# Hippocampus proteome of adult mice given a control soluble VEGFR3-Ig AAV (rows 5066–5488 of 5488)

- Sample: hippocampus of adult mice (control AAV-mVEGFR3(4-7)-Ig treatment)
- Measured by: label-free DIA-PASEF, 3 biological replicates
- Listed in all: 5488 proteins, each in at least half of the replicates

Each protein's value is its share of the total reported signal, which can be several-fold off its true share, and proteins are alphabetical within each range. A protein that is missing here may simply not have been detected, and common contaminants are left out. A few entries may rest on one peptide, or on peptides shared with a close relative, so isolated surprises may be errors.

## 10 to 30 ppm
- Atg12 (Ubiquitin-like protein ATG12)
- Cbll1 (E3 ubiquitin-protein ligase Hakai)
- Ccdc28b (Coiled-coil domain-containing protein 28B)
- Ccser2 (Serine-rich coiled-coil domain-containing protein 2)
- Cdh8 (Cadherin-8)
- Cdk12/Cdk13 (Cyclin-dependent kinase 12)
- Cfh (Complement factor H)
- Coa5 (Cytochrome c oxidase assembly factor 5)
- Commd7 (COMM domain-containing protein 7)
- Cstf1 (Cleavage stimulation factor subunit 1)
- Cyth1 (Cytohesin-1)
- Dcun1d5 (DCN1-like protein 5)
- Dock1 (Dedicator of cytokinesis protein 1)
- Efhd1 (EF-hand domain-containing protein D1)
- Entpd5 (Ectonucleoside triphosphate diphosphohydrolase 5)
- Ephb1 (Ephrin type-B receptor 1)
- Ero1b (ERO1-like protein beta)
- Exosc1 (Exosome complex component CSL4)
- Fam117b (Protein FAM117B)
- Fhip1b (FHF complex subunit HOOK-interacting protein 1B)
- Garnl3 (GTPase-activating Rap/Ran-GAP domain-like protein 3)
- Gc (Vitamin D-binding protein)
- Grm8 (Metabotropic glutamate receptor 8)
- Hecw1 (E3 ubiquitin-protein ligase HECW1)
- Ica1l (Islet cell autoantigen 1-like protein)
- Igf1r (Insulin-like growth factor 1 receptor)
- Itgb5 (Integrin beta-5)
- Jam2 (Junctional adhesion molecule B)
- Lmtk2 (Serine/threonine-protein kinase LMTK2)
- Lyst (Lysosomal-trafficking regulator)
- Man2a2 (Alpha-mannosidase 2x)
- Mgat5 (Alpha-1,6-mannosylglycoprotein 6-beta-N-acetylglucosaminyltransferase A)
- Mrps10 (Small ribosomal subunit protein uS10m)
- Mtcl2 (Microtubule cross-linking factor 2)
- Nasp (Nuclear autoantigenic sperm protein)
- Ndufaf6 (NADH dehydrogenase (ubiquinone) complex I, assembly factor 6)
- Nhlrc3 (NHL repeat-containing protein 3)
- Nos1ap (Carboxyl-terminal PDZ ligand of neuronal nitric oxide synthase protein)
- Nxn (Nucleoredoxin)
- P4htm (Transmembrane prolyl 4-hydroxylase)
- Phyhd1 (Phytanoyl-CoA dioxygenase domain-containing protein 1)
- Plcd4 (1-phosphatidylinositol 4,5-bisphosphate phosphodiesterase delta-4)
- Plek (Pleckstrin)
- Ppp1r37 (Protein phosphatase 1 regulatory subunit 37)
- Ppp2r2b (Serine/threonine-protein phosphatase 2A 55 kDa regulatory subunit B beta isoform)
- Ptp4a1 (Protein tyrosine phosphatase type IVA 1)
- Ptprt (Receptor-type tyrosine-protein phosphatase T)
- Q9CYI0 (Protein Njmu-R1)
- Rabl2 (Rab-like protein 2A)
- Rbm4b (RNA-binding protein 4B)
- Rcsd1 (CapZ-interacting protein)
- Rell2 (RELT-like protein 2)
- Rpl22l1 (Ribosomal protein eL22-like 1)
- Sil1 (Nucleotide exchange factor SIL1)
- Slc23a2 (Solute carrier family 23 member 2)
- Slc38a2 (Sodium-coupled neutral amino acid symporter 2)
- Spred2 (Sprouty-related, EVH1 domain-containing protein 2)
- Surf1 (Surfeit locus protein 1)
- Tax1bp3 (Tax1-binding protein 3)
- Tbc1d5 (TBC1 domain family member 5)
- Timm17b (Mitochondrial import inner membrane translocase subunit Tim17-B)
- Tktl2 (Transketolase-like protein 2)
- Tmem163 (Transmembrane protein 163)
- Tor1aip2 (Torsin-1A-interacting protein 2, isoform IFRG15)
- Trmt6 (tRNA (adenine(58)-N(1))-methyltransferase non-catalytic subunit TRM6)
- Unk (RING finger protein unkempt homolog)
- Wwox (WW domain-containing oxidoreductase)
- Yes1 (Tyrosine-protein kinase Yes)

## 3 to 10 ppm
- Aaas (Aladin)
- Aasdhppt (L-aminoadipate-semialdehyde dehydrogenase-phosphopantetheinyl transferase)
- Abcb9 (ABC-type oligopeptide transporter ABCB9)
- Abcc4 (ATP-binding cassette sub-family C member 4)
- Adck5 (Uncharacterized aarF domain-containing protein kinase 5)
- Adgrg1 (Adhesion G-protein coupled receptor G1)
- Afap1 (Actin filament-associated protein 1)
- Agtpbp1 (Cytosolic carboxypeptidase 1)
- Ahctf1 (Protein ELYS)
- Alg13 (UDP-N-acetylglucosamine transferase subunit ALG13)
- Amd2/Amd1 (S-adenosylmethionine decarboxylase proenzyme 2)
- Anapc16 (Anaphase-promoting complex subunit 16)
- Anapc7 (Anaphase-promoting complex subunit 7)
- Ankrd13a (Ankyrin repeat domain-containing protein 13A)
- Ankrd13b/Ankrd13d (Ankyrin repeat domain-containing protein 13B)
- Apc2 (Adenomatous polyposis coli protein 2)
- Arid1a (AT-rich interactive domain-containing protein 1A)
- Ark2n (Protein ARK2N)
- Atg4c (Cysteine protease ATG4C)
- Atp6v1c2/Atp6v1c1 (V-type proton ATPase subunit C 2)
- Aven (Cell death regulator Aven)
- B3glct (Beta-1,3-glucosyltransferase)
- Bicd2 (Protein bicaudal D homolog 2)
- Bloc1s2 (Biogenesis of lysosome-related organelles complex 1 subunit 2)
- Bloc1s3 (Biogenesis of lysosome-related organelles complex 1 subunit 3)
- Bltp1 (Bridge-like lipid transfer protein family member 1)
- Btbd9 (BTB/POZ domain-containing protein 9)
- Camk1g (Calcium/calmodulin-dependent protein kinase type 1G)
- Camk2n2 (Calcium/calmodulin-dependent protein kinase II inhibitor 2)
- Casp7 (Caspase-7)
- Cbln4 (Cerebellin-4)
- Ccdc186 (Coiled-coil domain-containing protein 186)
- Ccnt1 (Cyclin-T1)
- Ccp110 (Centriolar coiled-coil protein of 110 kDa)
- Cd180 (CD180 antigen)
- Cdc123 (Translation initiation factor eIF2 assembly protein)
- Cdc40 (Pre-mRNA-processing factor 17)
- Cdc73 (Parafibromin)
- Cdk2ap1 (Cyclin-dependent kinase 2-associated protein 1)
- Ces1c (Carboxylesterase 1C)
- Cetn3 (Centrin-3)
- Cfap298 (Cilia- and flagella-associated protein 298)
- Cggbp1 (CGG triplet repeat-binding protein 1)
- Chadl (Chondroadherin-like protein)
- Chchd1 (Small ribosomal subunit protein mS37)
- Cic (Protein capicua homolog)
- Clcc1 (Chloride channel CLIC-like protein 1)
- Cldn10 (Claudin-10)
- Clstn2 (Calsyntenin-2)
- Cnn2 (Calponin-2)
- Cnr1 (Cannabinoid receptor 1)
- Cntnap4 (Contactin-associated protein-like 4)
- Cobll1 (Cordon-bleu protein-like 1)
- Cox7a1 (Cytochrome c oxidase subunit 7A1, mitochondrial)
- Cplx3 (Complexin-3)
- Csf1r (Macrophage colony-stimulating factor 1 receptor)
- Csmd1 (CUB and sushi domain-containing protein 1)
- Ctbs (Di-N-acetylchitobiase)
- Cwf19l1 (CWF19-like protein 1)
- Cxadr (Coxsackievirus and adenovirus receptor homolog)
- Daglb (Diacylglycerol lipase-beta)
- Dapk1 (Death-associated protein kinase 1)
- Dcaf11 (DDB1- and CUL4-associated factor 11)
- Ddx20 (Probable ATP-dependent RNA helicase DDX20)
- Ddx3y (ATP-dependent RNA helicase DDX3Y)
- Ddx47 (Probable ATP-dependent RNA helicase DDX47)
- Ddx59 (Probable ATP-dependent RNA helicase DDX59)
- Dennd1a (DENN domain-containing protein 1A)
- Depdc5 (GATOR1 complex protein DEPDC5)
- Dgat1 (Diacylglycerol O-acyltransferase 1)
- Dhx29 (ATP-dependent RNA helicase DHX29)
- Dido1 (Death-inducer obliterator 1)
- Dmac2 (Distal membrane-arm assembly complex protein 2)
- Dnajb12 (DnaJ homolog subfamily B member 12)
- Dner (Delta and Notch-like epidermal growth factor-related receptor)
- Dnph1 (5-hydroxymethyl-dUMP N-hydrolase)
- Dpf2 (Zinc finger protein ubi-d4)
- Dpf3 (Zinc finger protein DPF3)
- Dph1 (2-(3-amino-3-carboxypropyl)histidine synthase subunit 1)
- Dph3 (Diphthamide biosynthesis protein 3)
- Dzip3 (E3 ubiquitin-protein ligase DZIP3)
- Edil3 (EGF-like repeat and discoidin I-like domain-containing protein 3)
- Eif4enif1 (Eukaryotic translation initiation factor 4E transporter)
- Eif5a2 (Eukaryotic translation initiation factor 5A-2)
- Emsy (BRCA2-interacting transcriptional repressor EMSY)
- Enpep (Glutamyl aminopeptidase)
- Epg5 (Ectopic P granules protein 5 homolog)
- Epha7 (Ephrin type-A receptor 7)
- Evi2a (Protein EVI2A)
- Exd2 (Exonuclease 3'-5' domain-containing protein 2)
- Exoc6 (Exocyst complex component 6)
- Exosc2 (Exosome complex component RRP4)
- Exosc5 (Exosome complex component RRP46)
- Exosc6 (Exosome complex component MTR3)
- Fam107b (Protein FAM107B)
- Fam110b (Protein FAM110B)
- Fam163b (Protein FAM163B)
- Fbxo45 (F-box/SPRY domain-containing protein 1)
- Fchsd2 (F-BAR and double SH3 domains protein 2)
- Fem1b (Protein fem-1 homolog B)
- Fer (Tyrosine-protein kinase Fer)
- Fermt3 (Fermitin family homolog 3)
- Fggy (FGGY carbohydrate kinase domain-containing protein)
- Frat1/Frat2 (Proto-oncogene FRAT1)
- Frmd4a (FERM domain-containing protein 4A)
- Frs2 (Fibroblast growth factor receptor substrate 2)
- Gab2 (GRB2-associated-binding protein 2)
- Gemin5 (Gem-associated protein 5)
- Gfra1 (GDNF family receptor alpha-1)
- Gnpat (Dihydroxyacetone phosphate acyltransferase)
- Gnpnat1 (Glucosamine 6-phosphate N-acetyltransferase)
- Golga5 (Golgin subfamily A member 5)
- Golph3l/Golph3 (Golgi phosphoprotein 3-like)
- Gorasp1 (Golgi reassembly-stacking protein 1)
- Gprasp2 (G-protein coupled receptor-associated sorting protein 2)
- Gstm3 (Glutathione S-transferase Mu 3)
- Gtf2f1 (General transcription factor IIF subunit 1)
- Gtf2f2 (General transcription factor IIF subunit 2)
- Hddc3 (Guanosine-3',5'-bis(diphosphate) 3'-pyrophosphohydrolase MESH1)
- Heph (Hephaestin)
- Iffo1 (Non-homologous end joining factor IFFO1)
- Ifit3 (Interferon-induced protein with tetratricopeptide repeats 3)
- Ift46 (Intraflagellar transport protein 46 homolog)
- Ift74 (Intraflagellar transport protein 74 homolog)
- Ift81 (Intraflagellar transport protein 81 homolog)
- Igfbp4 (Insulin-like growth factor-binding protein 4)
- Ighm (Immunoglobulin heavy constant mu)
- Igsf3 (Immunoglobulin superfamily member 3)
- Il16 (Pro-interleukin-16)
- Il18 (Interleukin-18)
- Ints4 (Integrator complex subunit 4)
- Irak1 (Interleukin-1 receptor-associated kinase 1)
- Irf2bp2 (Interferon regulatory factor 2-binding protein 2)
- Islr (Immunoglobulin superfamily containing leucine-rich repeat protein)
- Itch (E3 ubiquitin-protein ligase Itchy)
- Itga1 (Integrin alpha-1)
- Itga7 (Integrin alpha-7)
- Itih3 (Inter-alpha-trypsin inhibitor heavy chain H3)
- Jakmip3 (Janus kinase and microtubule-interacting protein 3)
- Jmjd6 (Bifunctional arginine demethylase and lysyl-hydroxylase JMJD6)
- Kcnk1 (Potassium channel subfamily K member 1)
- Kcnn2 (Small conductance calcium-activated potassium channel protein 2)
- Kdm1a (Lysine-specific histone demethylase 1A)
- Klhdc7a (Kelch domain-containing protein 7A)
- Klhl11 (Kelch-like protein 11)
- Kptn (KICSTOR complex protein kaptin)
- Krit1 (Krev interaction trapped protein 1)
- Kxd1 (KxDL motif-containing protein 1)
- Las1l (Ribosomal biogenesis protein LAS1L)
- Ldah (Lipid droplet-associated hydrolase)
- Ldb1 (LIM domain-binding protein 1)
- Lgals9 (Galectin-9)
- Limd2 (LIM domain-containing protein 2)
- Lrrc61 (Leucine-rich repeat-containing protein 61)
- Lrrc75a (Leucine-rich repeat-containing protein 75A)
- Lrrc8d (Volume-regulated anion channel subunit LRRC8D)
- Lsp1 (Lymphocyte-specific protein 1)
- Lyn (Tyrosine-protein kinase Lyn)
- Lztr1 (Leucine-zipper-like transcriptional regulator 1)
- Maged1 (Melanoma-associated antigen D1)
- Map3k20 (Mitogen-activated protein kinase kinase kinase 20)
- Map4k2 (Mitogen-activated protein kinase kinase kinase kinase 2)
- Map9 (Microtubule-associated protein 9)
- Mapk11 (Mitogen-activated protein kinase 11)
- Meaf6 (Chromatin modification-related protein MEAF6)
- Med4 (Mediator of RNA polymerase II transcription subunit 4)
- Mest (Mesoderm-specific transcript protein)
- Mfap1a/Mfap1b (Microfibrillar-associated protein 1A)
- Mfsd4a (Major facilitator superfamily domain-containing protein 4A)
- Mfsd6 (Major facilitator superfamily domain-containing protein 6)
- Micall1 (MICAL-like protein 1)
- Mief1 (Mitochondrial dynamics protein MID51)
- Mitf/Tfe3/Tfec (Microphthalmia-associated transcription factor)
- Mms19 (MMS19 nucleotide excision repair protein homolog)
- Mon1b (Vacuolar fusion protein MON1 homolog B)
- Mrfap1 (MORF4 family-associated protein 1)
- Mrpl2 (Large ribosomal subunit protein uL2m)
- Mrpl20 (Large ribosomal subunit protein bL20m)
- Mrpl52 (Large ribosomal subunit protein mL52)
- Mrps25 (Small ribosomal subunit protein mS25)
- Mrs2 (Magnesium transporter MRS2 homolog, mitochondrial)
- Mrtfa (Myocardin-related transcription factor A)
- Msl1 (Male-specific lethal 1 homolog)
- Mta3 (Metastasis-associated protein MTA3)
- Mtcl1 (Microtubule cross-linking factor 1)
- Mtfmt (Methionyl-tRNA formyltransferase, mitochondrial)
- Mtss1 (Protein MTSS 1)
- Mturn (Maturin)
- Mycb (Protein B-Myc)
- Ncf1 (Neutrophil cytosol factor 1)
- Nelfa (Negative elongation factor A)
- Nelfe (Negative elongation factor E)
- Nemf (Ribosome quality control complex subunit NEMF)
- Nes (Nestin)
- Neurl4 (Neuralized-like protein 4)
- Nfx1 (Transcriptional repressor NF-X1)
- Nme7 (Nucleoside diphosphate kinase homolog 7)
- Nosip (Nitric oxide synthase-interacting protein)
- Nt5e (5'-nucleotidase)
- Ntaq1 (Protein N-terminal glutamine amidohydrolase)
- Nup107 (Nuclear pore complex protein Nup107)
- Nxf1 (Nuclear RNA export factor 1)
- Otub2 (Ubiquitin thioesterase OTUB2)
- P01864 (Ig gamma-2A chain C region secreted form)
- Paat (ATPase PAAT)
- Pald1 (Paladin)
- Parg (Poly(ADP-ribose) glycohydrolase)
- Pawr (PRKC apoptosis WT1 regulator protein)
- Pbx1 (Pre-B-cell leukemia transcription factor 1)
- Pcdha4/Pcdha9/Pcdha7/… (Protocadherin alpha-4)
- Pcid2 (PCI domain-containing protein 2)
- Pcna (Proliferating cell nuclear antigen)
- Pcnx3 (Pecanex-like protein 3)
- Pde8b (High affinity cAMP-specific and IBMX-insensitive 3',5'-cyclic phosphodiesterase 8B)
- Pdf (Peptide deformylase, mitochondrial)
- Phactr4 (Phosphatase and actin regulator 4)
- Phf5a (PHD finger-like domain-containing protein 5A)
- Pid1 (PTB-containing, cubilin and LRP1-interacting protein)
- Pik3cb (Phosphatidylinositol 4,5-bisphosphate 3-kinase catalytic subunit beta isoform)
- Pik3ip1 (Phosphoinositide-3-kinase-interacting protein 1)
- Plekho2 (Pleckstrin homology domain-containing family O member 2)
- Plxdc2 (Plexin domain-containing protein 2)
- Ppp1r14c (Protein phosphatase 1 regulatory subunit 14C)
- Ppp2r1b (Serine/threonine-protein phosphatase 2A 65 kDa regulatory subunit A beta isoform)
- Prex2 (Phosphatidylinositol 3,4,5-trisphosphate-dependent Rac exchanger 2 protein)
- Prmt3 (Protein arginine N-methyltransferase 3)
- Prpf3 (U4/U6 small nuclear ribonucleoprotein Prp3)
- Pter (N-acetyltaurine hydrolase)
- Ptp4a2 (Protein tyrosine phosphatase type IVA 2)
- Pycard (Apoptosis-associated speck-like protein containing a CARD)
- Q8K207 (Uncharacterized protein C1orf21 homolog)
- Q8VE95 (UPF0598 protein C8orf82 homolog)
- Rab28 (Ras-related protein Rab-28)
- Rabl3 (Rab-like protein 3)
- Ranbp10 (Ran-binding protein 10)
- Ranbp17/Xpo7 (Ran-binding protein 17)
- Rasgrp1 (RAS guanyl-releasing protein 1)
- Rbm12b2/Rbm12b1 (RNA-binding protein 12B-B)
- Rbm27 (RNA-binding protein 27)
- Rbm33 (RNA-binding protein 33)
- Rbpms (RNA-binding protein with multiple splicing)
- Rcor1 (REST corepressor 1)
- Renbp (N-acylglucosamine 2-epimerase)
- Ring1/Rnf2 (E3 ubiquitin-protein ligase RING1)
- Rln3 (Relaxin-3)
- Rnf112 (RING finger protein 112)
- Rnf157/Mgrn1 (E3 ubiquitin ligase Rnf157)
- Rpa2 (Replication protein A 32 kDa subunit)
- Rps6ka2 (Ribosomal protein S6 kinase alpha-2)
- Rtf2 (Replication termination factor 2)
- S100a4 (Protein S100-A4)
- S100a6 (Protein S100-A6)
- Samsn1/Sash1 (SAM domain-containing protein SAMSN-1)
- Sbspon (Somatomedin-B and thrombospondin type-1 domain-containing protein)
- Sdhaf2 (Succinate dehydrogenase assembly factor 2, mitochondrial)
- Sdk2 (Protein sidekick-2)
- Sec24a (Protein transport protein Sec24A)
- Sec61g (Protein transport protein Sec61 subunit gamma)
- Serpina1a/Serpina1b/Serpina1c/… (Alpha-1-antitrypsin 1-1)
- Serpina3f (Serine protease inhibitor A3F)
- Sh3bp5l (SH3 domain-binding protein 5-like)
- Sh3rf1 (E3 ubiquitin-protein ligase SH3RF1)
- Sharpin (Sharpin)
- Sipa1l2 (Signal-induced proliferation-associated 1-like protein 2)
- Slain2 (SLAIN motif-containing protein 2)
- Slc12a6 (Solute carrier family 12 member 6)
- Slc13a5 (Na(+)/citrate cotransporter)
- Slc26a6 (Solute carrier family 26 member 6)
- Slc4a2/Slc4a3 (Anion exchange protein 2)
- Slc6a15 (Sodium-dependent neutral amino acid transporter B(0)AT2)
- Slc7a10 (Asc-type amino acid transporter 1)
- Slitrk3 (SLIT and NTRK-like protein 3)
- Smim12 (Small integral membrane protein 12)
- Snrpb2 (U2 small nuclear ribonucleoprotein B'')
- Snx14 (Sorting nexin-14)
- Sowahc (Ankyrin repeat domain-containing protein SOWAHC)
- Spag1 (Sperm-associated antigen 1)
- Spats2 (Spermatogenesis-associated serine-rich protein 2)
- Spats2l (SPATS2-like protein)
- Speg (Striated muscle-specific serine/threonine-protein kinase)
- Srxn1 (Sulfiredoxin-1)
- Ss18l1 (Calcium-responsive transactivator)
- Ssh2 (Protein phosphatase Slingshot homolog 2)
- Sst (Somatostatin)
- Stard7 (StAR-related lipid transfer protein 7, mitochondrial)
- Stk3 (Serine/threonine-protein kinase 3)
- Stox2 (Storkhead-box protein 2)
- Stxbp4 (Syntaxin-binding protein 4)
- Svbp (Small vasohibin-binding protein)
- Synpo2 (Synaptopodin-2)
- Tafa1 (Chemokine-like protein TAFA-1)
- Tafa5 (Chemokine-like protein TAFA-5)
- Taok3 (Serine/threonine-protein kinase TAO3)
- Tbc1d22a (TBC1 domain family member 22A)
- Tbc1d8b (TBC1 domain family member 8B)
- Tbc1d9b (TBC1 domain family member 9B)
- Tbl1xr1 (F-box-like/WD repeat-containing protein TBL1XR1)
- Tcf12 (Transcription factor 12)
- Tenm1 (Teneurin-1)
- Terf2 (Telomeric repeat-binding factor 2)
- Tes (Testin)
- Thbs4 (Thrombospondin-4)
- Thoc6 (THO complex subunit 6 homolog)
- Timp2 (Metalloproteinase inhibitor 2)
- Tle3 (Transducin-like enhancer protein 3)
- Tlk2/Tlk1 (Serine/threonine-protein kinase tousled-like 2)
- Tmem14c (Transmembrane protein 14C)
- Tmem151a (Transmembrane protein 151A)
- Tmem186 (Transmembrane protein 186)
- Tmem62 (Transmembrane protein 62)
- Tnfrsf21 (Tumor necrosis factor receptor superfamily member 21)
- Tomm6 (Mitochondrial import receptor subunit TOM6 homolog)
- Tomm7 (Mitochondrial import receptor subunit TOM7 homolog)
- Top3b (DNA topoisomerase 3-beta-1)
- Tpgs2 (Tubulin polyglutamylase complex subunit 2)
- Tprn (Taperin)
- Traf7 (E3 ubiquitin-protein ligase TRAF7)
- Trip6 (Thyroid receptor-interacting protein 6)
- Trmt10c (tRNA methyltransferase 10 homolog C)
- Trpc4 (Short transient receptor potential channel 4)
- Tspan14 (Tetraspanin-14)
- Ttc3 (E3 ubiquitin-protein ligase TTC3)
- Ttc5 (Tetratricopeptide repeat protein 5)
- Tulp3 (Tubby-related protein 3)
- Txnl4b (Thioredoxin-like protein 4B)
- Ubqln3/Ubqln4 (Ubiquilin-3)
- Unc119b (Protein unc-119 homolog B)
- Usp30 (Ubiquitin carboxyl-terminal hydrolase 30)
- Vezt (Vezatin)
- Wac (WW domain-containing adapter protein with coiled-coil)
- Wbp4 (WW domain-binding protein 4)
- Wdr59 (GATOR2 complex protein WDR59)
- Wwc2 (Protein WWC2)
- Ybx3 (Y-box-binding protein 3)
- Ydjc (Carbohydrate deacetylase)
- Yeats4 (YEATS domain-containing protein 4)
- Zfand2b (AN1-type zinc finger protein 2B)
- Zgpat (Zinc finger CCCH-type with G patch domain-containing protein)
- Zhx3 (Zinc fingers and homeoboxes protein 3)
- Znf148 (Zinc finger protein 148)
- Znf787 (Zinc finger protein 787)

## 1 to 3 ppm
- Armcx2 (Armadillo repeat-containing X-linked protein 2)
- Dcaf5 (DDB1- and CUL4-associated factor 5)
- Hax1 (HCLS1-associated protein X-1)
- Ncoa2 (Nuclear receptor coactivator 2)
- Plat (Tissue-type plasminogen activator)
- Poglut3 (Protein O-glucosyltransferase 3)
- Prpf40b (Pre-mRNA-processing factor 40 homolog B)
- Q8BGC1 (UPF0489 protein C5orf22 homolog)
- Supt6h (Transcription elongation factor SPT6)
- Tcf4 (Transcription factor 4)
- Trim36 (E3 ubiquitin-protein ligase Trim36)
- Unkl (Putative E3 ubiquitin-protein ligase UNKL)
- Uqcc4 (Ubiquinol-cytochrome c reductase complex assembly factor 4)
- Znf346 (Zinc finger protein 346)